## Sus scrofa NPC intracellular cholesterol transporter 1 (NPC1)

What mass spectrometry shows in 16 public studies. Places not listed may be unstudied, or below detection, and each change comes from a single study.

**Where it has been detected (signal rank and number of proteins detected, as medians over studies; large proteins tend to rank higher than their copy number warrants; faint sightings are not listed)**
• IPEC-J2 cells [#460 of 2000 (1 study)]
• IPEC-J2 cells (Sus scrofa with Salmonella enterica) [#480 of 2100 (1 study)]
• anterior pituitary cells [#1100 of 6400 (1 study)]
• cerebrospinal fluid [#480 of 740 (1 study)]
• proximal colon [#1200 of 3500 (1 study)]
• stomach fundus [#1200 of 2400 (1 study)]
• granulosa cells [#1500 of 3700 (2 studies, 930 to 2000)]
• lung [#2100 of 6100 (1 study)]
• duodenum [#1600 of 3500 (1 study)]
• breast [#1400 of 2200 (1 study)]
• distal colon [#1700 of 3200 (1 study)]
• lung [#2100 of 4600 (1 study)]
• peripheral blood mononuclear cells [#1700 of 2800 (1 study)]
• caudate nucleus [#2300 of 5100 (1 study)]
• endometrium [#2400 of 5100 (1 study)]
• liver [#3200 of 5600 (1 study)]
• pancreatic ductal organoids [#3900 of 8300 (1 study)]
• pancreas [#3500 of 6500 (2 studies)]
• cerebral cortex [#3000 of 4600 (1 study)]

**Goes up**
• 6 months vs 0 months old, large-body Lijiang pigs [longissimus dorsi muscle of large-body Lijiang pigs]: 3.4x (n=3)
• 6 months vs 0 months old, small-body Lijiang pigs [longissimus dorsi muscle of small-body Lijiang pigs]: 3.7x (n=3)